ATP2A1 (Calcium-transporting ATPase) in Cavia porcellus

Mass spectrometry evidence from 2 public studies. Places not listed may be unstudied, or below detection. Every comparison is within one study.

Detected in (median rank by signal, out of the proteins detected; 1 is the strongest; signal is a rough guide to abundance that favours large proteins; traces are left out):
- sclera	no. 210 of 6100 (1 study)
- cochlea	no. 320 of 1300 (1 study)
- choroid	no. 880 of 6700 (1 study)